== Mus musculus Ptprh Receptor-type tyrosine-protein phosphatase H ==

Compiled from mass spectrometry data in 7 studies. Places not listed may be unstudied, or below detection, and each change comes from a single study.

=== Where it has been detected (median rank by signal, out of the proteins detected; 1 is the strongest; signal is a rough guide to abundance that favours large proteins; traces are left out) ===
jejunum | no. 3000 of 7600 (2 studies, 2800 to 3200)
small intestine epithelium | no. 3000 of 4900 (1 study)
intestinal epithelial cells | no. 3800 of 7300 (1 study)
intestine | no. 4500 of 8000 (1 study)
colon epithelial cells | no. 4400 of 7300 (2 studies, 4200 to 4600)